# MACROD1 – Macro domain-containing protein, Cavia porcellus [H0VJU5]

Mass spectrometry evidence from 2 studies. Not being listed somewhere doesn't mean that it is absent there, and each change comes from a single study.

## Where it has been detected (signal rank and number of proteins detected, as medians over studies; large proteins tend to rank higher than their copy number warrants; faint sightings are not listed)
- choroid; rank 3700 of 6700 (1 study)
- sclera; rank 3600 of 6100 (1 study)
- retina; rank 4200 of 6600 (1 study)

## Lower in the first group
- aortic constriction plus isoproterenol heart failure vs sham control [left ventricle free wall of guinea pig hearts]: 1.4-fold (n=4)